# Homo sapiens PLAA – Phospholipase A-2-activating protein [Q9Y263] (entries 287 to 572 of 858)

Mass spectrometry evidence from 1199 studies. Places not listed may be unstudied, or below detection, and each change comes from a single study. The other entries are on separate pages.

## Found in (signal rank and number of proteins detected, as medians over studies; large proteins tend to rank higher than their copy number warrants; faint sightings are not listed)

- platelets	rank 1100 of 3500 (5 studies, 380 to 1600)
- COR-L24 cells	rank 1800 of 8500 (1 study)
- colon organoids	rank 1400 of 5400 (2 studies, 1100 to 1700)
- SNU-387 cells	rank 1500 of 6300 (2 studies, 1000 to 2000)
- A549 cells (Homo sapiens with Human adenovirus C serotype 5)	rank 1400 of 5600 (1 study)
- T24 cells	rank 1300 of 4400 (4 studies, 910 to 2500)
- NCI-H1650 cells	rank 1100 of 3300 (1 study)
- SW480 cells	rank 1600 of 6700 (8 studies, middle half 1400 to 2000)
- T2 cells	rank 1300 of 4700 (1 study)
- HEK293 Flp-In cells	rank 1800 of 8400 (1 study)
- endothelial colony forming cells	rank 1800 of 8300 (1 study)
- KGN cells	rank 1200 of 4100 (3 studies, 1000 to 1800)
- RS4;11 cells	rank 1500 of 5800 (1 study)
- C1R cells	rank 920 of 2200 (1 study)
- iPSC-derived microglia	rank 1600 of 6500 (3 studies, 1100 to 1700)
- stem cell-derived cardiomyocyte aggregates	rank 1200 of 4000 (1 study)
- vertebra	rank 1500 of 5700 (1 study)
- TT cells	rank 1800 of 8100 (1 study)
- UPMM2 cells	rank 1100 of 3000 (1 study)
- Purkinje cells	rank 1100 of 3400 (1 study)
- ARPE-19 cells	rank 1600 of 6600 (2 studies, 1200 to 2000)
- NLF cells	rank 1200 of 3600 (1 study)
- medulloblastoma tumor	rank 1800 of 8300 (1 study)
- MCF10A cells	rank 1500 of 5600 (9 studies, middle half 1200 to 1600)
- neurons	rank 1500 of 5800 (1 study)
- neuroblastoma cells	rank 1000 of 2700 (2 studies, 870 to 1200)
- bone marrow plasma cells	rank 1400 of 4900 (2 studies, 800 to 2000)
- pluripotent stem cell-derived neurons	rank 1300 of 4100 (1 study)
- left atrium	rank 1500 of 5300 (1 study)
- DKFZ-BT66 cells	rank 1500 of 5700 (1 study)
- bone marrow mesenchymal stromal cells	rank 1400 of 4800 (2 studies, 1000 to 1800)
- MKL-1 cells (Homo sapiens with Merkel cell polyomavirus)	rank 1300 of 3900 (1 study)
- HPAF-II cells	rank 1400 of 4900 (1 study)
- skin-derived mast cells	rank 1300 of 4100 (1 study)
- T47D cells	rank 1400 of 4800 (7 studies, 640 to 2100)
- cancer-associated fibroblasts	rank 1700 of 6700 (2 studies, 890 to 2400)
- differentiated neural progenitor cells	rank 1600 of 5900 (1 study)
- SK-BR-3 cells	rank 1500 of 5600 (3 studies, 730 to 2700)
- leukemic stem/progenitor cells	rank 1800 of 7800 (1 study)
- WM239A cells	rank 1700 of 7200 (1 study)
- microglia	rank 1700 of 7200 (1 study)
- SW1463 cells	rank 1900 of 8600 (1 study)
- NT2 cells	rank 1600 of 6100 (2 studies, 1400 to 1800)
- SK-MEL-2 cells	rank 1700 of 6600 (1 study)
- H4 neuroglioma cells	rank 1200 of 3500 (1 study)
- hESC-derived organoids	rank 1700 of 7200 (1 study)
- ES-2 cells	rank 1400 of 4800 (1 study)
- OE33 cells	rank 1400 of 4600 (2 studies, 1100 to 1700)
- endometrium	rank 1300 of 4000 (1 study)
- THP-1 macrophages	rank 1500 of 5200 (8 studies, middle half 1200 to 2000)
- iPSC-derived cardiomyocytes	rank 1400 of 4600 (8 studies, middle half 1300 to 2000)
- dermal fibroblasts	rank 1600 of 5700 (8 studies, middle half 1200 to 1800)
- triple-negative breast cancer cells	rank 980 of 2300 (1 study)
- SK-N-SH cells (Homo sapiens with Japanese encephalitis virus)	rank 1200 of 3200 (1 study)
- PC-3 and PC-3M cells	rank 1100 of 2600 (1 study)
- mobilized peripheral blood CD34+ cells	rank 1900 of 8300 (1 study)
- SiHa cells (Homo sapiens with Human papillomavirus type 16)	rank 1300 of 3900 (1 study)
- blood serum	rank 760 of 1300 (1 study)
- RPTEC/TERT1 cells	rank 1200 of 3300 (2 studies)
- blood neutrophils	rank 1300 of 3800 (7 studies, 1100 to 2700)
- Kasumi-1 cells	rank 1400 of 4500 (3 studies, 1200 to 1500)
- Patu-T cells	rank 1100 of 2800 (1 study)
- OVCAR-3 cells	rank 2000 of 8700 (2 studies, 1500 to 2400)
- KYSE-270 cells	rank 1900 of 8300 (1 study)
- pancreatic duct-like organoids	rank 1500 of 5200 (2 studies, 1200 to 1800)
- skull	rank 1500 of 5100 (1 study)
- NBL-S cells	rank 1300 of 3900 (1 study)
- coronary artery smooth muscle cells	rank 1300 of 3600 (2 studies)
- neural stem cell spheroids	rank 1100 of 2600 (1 study)
- coronary artery endothelial cells	rank 1500 of 4700 (3 studies, 940 to 2600)
- THP-1 cells	rank 1400 of 4400 (20 studies, middle half 1100 to 1800)
- memory T cells	rank 1600 of 5500 (1 study)
- Hs 766T cells	rank 1100 of 2400 (2 studies, 1000 to 1100)
- UPMM3 cells	rank 1200 of 3200 (1 study)
- SK-N-SH cells (Homo sapiens with West Nile virus)	rank 1200 of 3200 (1 study)
- SK-N-BE(2) cells	rank 1700 of 6600 (2 studies, 1600 to 1900)
- Ramos cells	rank 1600 of 5500 (4 studies, 1100 to 2800)
- skeletal muscle fibers	rank 1000 of 2300 (4 studies, 980 to 1200)
- CD4+CCR6+ T cells	rank 1500 of 5000 (1 study)
- LS174T cells	rank 1500 of 4700 (2 studies, 1400 to 1600)
- LUHMES cells	rank 1500 of 4700 (2 studies, 1100 to 1900)
- thoracic aorta	rank 1800 of 6800 (1 study)
- HD-MB03 cells	rank 1400 of 4300 (2 studies, 1200 to 1700)
- Hs68 cells	rank 740 of 1200 (1 study)
- SW480 and SW620 cells	rank 1300 of 3700 (1 study)
- LOUCY cells	rank 1300 of 3600 (1 study)
- A431 cells	rank 1700 of 6200 (4 studies, 1200 to 2300)
- left ventricle myocardium	rank 1200 of 2700 (2 studies, 790 to 1500)
- sperm	rank 1400 of 4000 (7 studies, 680 to 2000)
- adrenal gland	rank 1800 of 6300 (3 studies, 1700 to 1900)
- ECRF24 cells	rank 1300 of 3300 (1 study)
- QBI-293 cells	rank 1900 of 7000 (1 study)
- HFFF-TERT fibroblasts	rank 1800 of 6900 (2 studies, 1400 to 2300)
- PLB-985 cells	rank 1700 of 5900 (1 study)
- astrocytes (Homo sapiens with Severe acute respiratory syndrome coronavirus 2)	rank 1700 of 5600 (1 study)
- iPSC-derived cortical neurons	rank 1600 of 5500 (2 studies, 1100 to 2200)
- placenta	rank 890 of 1600 (1 study)
- neuroepithelial stem cells	rank 1300 of 3200 (1 study)
- RMG-1 cells	rank 1100 of 2500 (1 study)
- hepatic stellate cells	rank 1800 of 6400 (1 study)
- Huh7 cells (Homo sapiens with Severe acute respiratory syndrome coronavirus 2)	rank 1700 of 5900 (2 studies, 1100 to 2400)
- iPSC-derived midbrain progenitor cells	rank 1800 of 6700 (1 study)
- HEK293T cells	rank 1700 of 5500 (41 studies, middle half 1300 to 2000)
- limbal epithelial stem cells	rank 1400 of 4100 (1 study)
- NB4 cells	rank 1700 of 6000 (1 study)
- OVSAHO cells	rank 1600 of 5000 (1 study)
- HL-60 cells	rank 1700 of 5500 (4 studies, 1200 to 1700)
- activated CD4+ T cells	rank 1300 of 3400 (1 study)
- IMR-90 cells	rank 2000 of 7500 (1 study)
- umbilical vein endothelial cells	rank 1700 of 5400 (5 studies, 1100 to 2700)
- 22Rv1 cells	rank 1600 of 5100 (8 studies, middle half 1200 to 2100)
- trophectoderm stem cells	rank 1200 of 3000 (1 study)
- skin fibroblasts	rank 1500 of 4100 (9 studies, middle half 1200 to 1800)
- iPSC-derived astrocytes	rank 1900 of 6800 (4 studies, 1200 to 2000)
- perirhinal cortex	rank 1600 of 4900 (1 study)
- bronchial epithelial cells	rank 1500 of 4600 (2 studies, 1400 to 1700)
- HaCaT cells	rank 1700 of 5800 (5 studies, 1400 to 3100)
- mural thrombus	rank 950 of 1700 (1 study)
- bone marrow stromal stem cells	rank 1400 of 3700 (1 study)
- HT-29 cells	rank 2000 of 7500 (5 studies, 1100 to 3600)
- CaOV3 cells	rank 1600 of 5000 (1 study)
- iPSC-derived cardioids	rank 1600 of 4600 (1 study)
- astrocytes (Homo sapiens with Human immunodeficiency virus 1 with Severe acute respiratory syndrome coronavirus 2)	rank 1700 of 5600 (1 study)
- SK-N-BE(2)-C cells	rank 1600 of 4700 (1 study)
- skull bone marrow	rank 1500 of 4300 (1 study)
- HFFF-TERT fibroblasts (Homo sapiens with Vaccinia virus)	rank 1900 of 6900 (2 studies, 1500 to 2400)
- breast cell lines	rank 1100 of 2300 (1 study)
- T-REx-293 cells	rank 1900 of 7100 (2 studies, 1600 to 2300)
- bone marrow mesenchymal progenitor cells	rank 1400 of 3500 (1 study)
- SK-N-SH cells	rank 1300 of 3300 (1 study)
- aortic endothelial cells	rank 1800 of 6100 (2 studies, 1200 to 2400)
- SEM cells	rank 2100 of 8100 (1 study)
- HPB-ALL cells	rank 1300 of 3200 (1 study)
- SU.86.86 cells	rank 2100 of 7900 (1 study)
- DLD-1 cells	rank 1500 of 4200 (8 studies, middle half 1200 to 2000)
- SaOS-2 cells	rank 1700 of 5400 (2 studies, 980 to 2400)
- white matter	rank 1700 of 5200 (2 studies, 1000 to 2300)
- AGS cells	rank 1700 of 5300 (3 studies)
- myoblasts	rank 1200 of 2700 (2 studies, 1100 to 1300)
- A431/CCKBR cells	rank 1400 of 3500 (1 study)
- iPSC-derived dopaminergic neurons	rank 2200 of 8800 (1 study)
- DU145 cells	rank 1900 of 6200 (2 studies, 1700 to 2000)
- KURAMOCHI cells	rank 1700 of 5100 (1 study)
- thymus	rank 1300 of 3100 (1 study)
- BJ fibroblasts	rank 1200 of 2500 (1 study)
- colorectal cancer organoids	rank 1900 of 6300 (2 studies, 640 to 3100)
- JHOC-5 cells	rank 2000 of 6900 (2 studies, 1400 to 2500)
- Calu-3 cells (Homo sapiens with Severe acute respiratory syndrome coronavirus 2)	rank 2000 of 7400 (4 studies, 500 to 2700)
- RPMI-8226 cells	rank 1700 of 4900 (3 studies, 720 to 2300)
- myocardium	rank 1300 of 2800 (1 study)
- HEK293 cells	rank 1900 of 6000 (44 studies, middle half 1500 to 2500)
- skeletal muscle	rank 1300 of 2800 (10 studies, middle half 1200 to 1400)
- naive T cells	rank 1800 of 5400 (1 study)
- monocyte-derived macrophages	rank 1800 of 5700 (6 studies, 880 to 2900)
- pancreatic islets	rank 1600 of 4700 (3 studies, 1600 to 2200)
- pancreas	rank 1900 of 6200 (3 studies, 1200 to 2900)
- PeTa cells	rank 1500 of 3700 (1 study)
- ChiPS4 cells	rank 1500 of 3900 (1 study)
- premotor cortex	rank 1500 of 3700 (1 study)
- H1299 cells	rank 2100 of 7300 (3 studies, 1700 to 2700)
- gastric cancer cell lines	rank 2100 of 7500 (1 study)
- AC16 cells (Homo sapiens with Severe acute respiratory syndrome coronavirus 2)	rank 1600 of 4400 (1 study)
- PEER cells	rank 1400 of 3400 (1 study)
- CD8+ T cell clones	rank 1300 of 2800 (1 study)
- HEL cells	rank 1800 of 5500 (1 study)
- HFF-1 cells	rank 1800 of 5400 (3 studies, 1300 to 2600)
- low-density neutrophils	rank 1400 of 3200 (1 study)
- SK-N-SH cells (Homo sapiens with Severe acute respiratory syndrome coronavirus 2)	rank 1700 of 4600 (1 study)
- tonsil	rank 1700 of 5000 (1 study)
- podocytes	rank 1300 of 2700 (2 studies, 900 to 1700)
- BT-20 cells	rank 1900 of 6000 (2 studies, 1600 to 2300)
- PC-3 cells	rank 2000 of 6400 (9 studies, middle half 1400 to 2200)
- interventricular septum	rank 1800 of 5400 (1 study)
- RT-112 cells	rank 1300 of 2600 (2 studies, 780 to 1800)
- myotubes	rank 1300 of 2500 (3 studies, 730 to 1300)
- brain endothelial cells	rank 2300 of 8500 (1 study)
- LX-2 cells	rank 2100 of 7300 (2 studies, 1600 to 2600)
- WI-38 cells	rank 1300 of 2500 (1 study)
- HCT116 cells	rank 1900 of 5400 (31 studies, middle half 1300 to 2100)
- 143B cells	rank 1700 of 4500 (1 study)
- OECM-1 cells	rank 2100 of 6700 (1 study)
- adrenal medulla	rank 1200 of 2400 (1 study)
- blood outgrowth endothelial cells	rank 2300 of 8300 (1 study)
- liver metastasis	rank 2100 of 7000 (1 study)
- AML cells	rank 1900 of 5800 (4 studies, 380 to 2200)
- MOLT-16 cells	rank 1500 of 3400 (1 study)
- lung endothelial cells	rank 2400 of 8500 (1 study)
- skin mast cells	rank 1400 of 2900 (1 study)
- MD55A3 cells	rank 2300 of 7700 (1 study)
- MCF-7 cells	rank 1900 of 5200 (26 studies, middle half 1500 to 2300)
- kidney endothelial cells	rank 2400 of 8500 (1 study)
- thyroid gland	rank 1700 of 4100 (2 studies, 1400 to 1900)
- KARPAS-45 cells	rank 1500 of 3400 (1 study)
- brain organoids (Homo sapiens with Oropouche virus)	rank 1900 of 5200 (1 study)
- liver endothelial cells	rank 2400 of 8400 (1 study)
- colon	rank 1700 of 4400 (6 studies, 670 to 2700)
- HK-2 cells	rank 1800 of 4600 (2 studies, 940 to 2600)
- adipose tissue mast cells	rank 1400 of 3000 (1 study)
- iPSC-derived midbrain dopaminergic neurons	rank 2100 of 6800 (2 studies, 1900 to 2400)
- intestinal epithelial cell monolayers	rank 1900 of 5500 (1 study)
- NUGC cells	rank 1200 of 2200 (1 study)
- QH cells	rank 1600 of 3500 (1 study)
- substantia nigra	rank 1900 of 5000 (2 studies, 1800 to 1900)
- PANC-1 cells	rank 2200 of 7200 (4 studies, 1400 to 3400)
- left ventricle	rank 1900 of 5000 (5 studies, 1400 to 2300)
- HEK293A cells	rank 1700 of 4400 (1 study)
- MUTZ-3 cells	rank 1700 of 4200 (1 study)
- breast	rank 2100 of 6600 (2 studies, 1300 to 3000)
- Caki-1 cells	rank 1400 of 2800 (2 studies, 990 to 1800)
- colorectal adenoma	rank 1900 of 5200 (2 studies, 1800 to 1900)
- A549 cells (Homo sapiens with Severe acute respiratory syndrome coronavirus 2)	rank 1700 of 4100 (4 studies, 600 to 2200)
- granulosa cells	rank 1700 of 4000 (4 studies, 940 to 2100)
- AsPC-1 cells	rank 1900 of 5300 (2 studies, 1800 to 2100)
- CHLA-266 cells	rank 1400 of 2700 (1 study)
- cardiac endothelial cells	rank 2400 of 8400 (1 study)
- 1321N1 cells	rank 2800 of 11000 (1 study)
- patient-derived glioblastoma cells	rank 1700 of 4100 (1 study)
- HSB-2 cells	rank 1500 of 3300 (1 study)
- prostate cancer cells	rank 2300 of 7100 (3 studies, 750 to 4100)
- ACHN cells	rank 1600 of 3400 (1 study)
- K562 cells	rank 2100 of 6100 (21 studies, middle half 1700 to 2700)
- iPSC-derived macrophages	rank 1800 of 4500 (4 studies, 1400 to 2500)
- melanoma	rank 2300 of 7300 (3 studies, 1500 to 2700)
- Caki-2 cells	rank 1500 of 3300 (1 study)
- MNT-1 cells	rank 2000 of 5800 (2 studies, 1100 to 3000)
- keratinocytes	rank 1700 of 4100 (6 studies, 510 to 3000)
- exocrine pancreas	rank 2100 of 5800 (2 studies, 1900 to 2200)
- ALL-SIL cells	rank 1600 of 3300 (1 study)
- aortic smooth muscle cells	rank 2000 of 5300 (1 study)
- HBEC3-KT cells	rank 1800 of 4600 (1 study)
- HK-2 cells (Homo sapiens with Severe acute respiratory syndrome coronavirus 2)	rank 1800 of 4300 (1 study)
- LN-229 cells	rank 1500 of 2900 (1 study)
- CD3+ T cells	rank 1500 of 3100 (1 study)
- colon cancer cells	rank 2100 of 6100 (1 study)
- CD4+ CAR-T cells	rank 1900 of 5100 (1 study)
- patient-derived tumoroids	rank 2200 of 6600 (1 study)
- metastatic pancreatic ductal adenocarcinoma tumor	rank 2300 of 7000 (1 study)
- gingival fibroblasts (Homo sapiens with Human alphaherpesvirus 1)	rank 2000 of 5200 (1 study)
- esophagus	rank 1900 of 4600 (4 studies, 610 to 2100)
- cardiac organoids	rank 2000 of 5200 (2 studies, 1700 to 2300)
- induced hepatocytes	rank 2100 of 5900 (1 study)
- HGEK-16 gingival keratinocytes (Homo sapiens with Aggregatibacter actinomycetemcomitans)	rank 1600 of 3300 (1 study)
- RCC4 cells	rank 2200 of 6300 (1 study)
- heart	rank 1800 of 4200 (3 studies, 1500 to 2700)
- mammary xenograft tumor (Homo sapiens with Mus musculus)	rank 2500 of 8100 (1 study)
- type 1 skeletal muscle fibers	rank 1200 of 1900 (1 study)
- hepatocyte spheroids	rank 1600 of 3400 (2 studies, 1300 to 2000)
- peripheral blood leukemia cells	rank 2100 of 5600 (3 studies, 2000 to 2400)
- macrophages	rank 1700 of 3600 (2 studies)
- liver	rank 2000 of 4800 (17 studies, middle half 1600 to 2500)
- cardiac microtissue	rank 1600 of 3300 (1 study)
- hepatocytes	rank 1800 of 4300 (6 studies, 1600 to 2900)
- transplanted colon organoids	rank 1900 of 4700 (1 study)
- CA1 region of hippocampus	rank 2100 of 5300 (1 study)
- H1688 cells	rank 1300 of 2200 (1 study)
- PL45 cells	rank 1400 of 2500 (1 study)
- jejunal enteroids	rank 2300 of 6700 (1 study)
- honeycomb cyst airway	rank 1700 of 3500 (1 study)
- 293T cells (Homo sapiens with Severe acute respiratory syndrome coronavirus 2)	rank 2500 of 7600 (1 study)
- induced regulatory T cells	rank 1700 of 3500 (1 study)
- A549-ACE2 cells (Homo sapiens with Severe acute respiratory syndrome-related coronavirus)	rank 2100 of 5700 (1 study)
- 293T cells	rank 2500 of 7600 (1 study)
- B-ALL cells	rank 1200 of 1800 (1 study)
- differentiated neurons	rank 1600 of 3200 (1 study)
- lung	rank 2100 of 5300 (6 studies, 1300 to 2400)
- regulatory T cells	rank 1600 of 3100 (1 study)
- mature monocyte-derived dendritic cells	rank 1800 of 3800 (1 study)
- LPS141 cells	rank 2300 of 6600 (1 study)
- peripheral blood leukocytes	rank 1800 of 4100 (1 study)
- brown adipocytes	rank 1600 of 3100 (1 study)
- middle temporal gyrus	rank 1600 of 3200 (1 study)
- epidermis	rank 1400 of 2300 (3 studies, 1100 to 1400)
- H1944 cells	rank 1500 of 2700 (1 study)
- HFFF-TERT fibroblasts (Homo sapiens with human cytomegalovirus)	rank 2200 of 5800 (1 study)
- NCI-H2030 cells	rank 2200 of 5600 (2 studies, 2000 to 2300)
- olfactory bulb	rank 1600 of 3000 (2 studies, 1500 to 1700)
- KM12C cells	rank 2400 of 6800 (1 study)
- hippocampus	rank 1900 of 4200 (3 studies, 1300 to 2700)
- colon goblet cells	rank 2400 of 6800 (1 study)
- myospheres	rank 1400 of 2500 (1 study)
- HMC3 cells	rank 2600 of 8100 (2 studies, 1600 to 3600)
- RERF-LC-KJ cells	rank 1700 of 3300 (1 study)
- mature monocyte-derived dendritic cells (Homo sapiens with human herpesvirus 1)	rank 1800 of 3800 (1 study)
- HGEK-16 gingival keratinocytes (Homo sapiens with Aggregatibacter aphrophilus)	rank 1700 of 3300 (1 study)
- colorectal tumor	rank 1900 of 4000 (5 studies, 1400 to 3300)
- conventional CD4+ T cells	rank 1600 of 3000 (1 study)